# Vaccinia virus OPG166, Protein OPG166

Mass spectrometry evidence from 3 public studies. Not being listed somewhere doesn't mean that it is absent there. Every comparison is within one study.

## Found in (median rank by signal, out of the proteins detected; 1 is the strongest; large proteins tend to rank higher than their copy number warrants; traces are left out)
HFFF-TERT fibroblasts (Homo sapiens with Vaccinia virus) — #3300 of 7200 (1 study)

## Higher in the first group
vaccinia virus 6 h vs 18 h mock [human HFFF-TERT fibroblasts]: 9.8-fold (n=3)
vaccinia virus 8 h vs 18 h mock [human HFFF-TERT fibroblasts]: 25-fold (n=3)
vaccinia virus 12 h vs 18 h mock [human HFFF-TERT fibroblasts]: 52-fold (n=3)
vaccinia virus 18 h vs 18 h mock [human HFFF-TERT fibroblasts]: 74-fold (n=3)
vaccinia virus infection (18 h) vs mock [human HFFF-TERT fibroblasts, cell-surface glycoprotein enrichment]: 37-fold (n=2)
vvDD-IL15 vaccinia virus infection vs mock [human PANC-1 pancreatic carcinoma cells]: 7.8-fold (n=4)
vvDD-IL2 vaccinia virus infection vs mock [human PANC-1 pancreatic carcinoma cells]: 6.5-fold (n=4)

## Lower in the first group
MG132 (from 2 h after infection) vs no MG132, in vaccinia virus infection at 12 h [human HFFF-TERT fibroblasts]: 5-fold (n=3)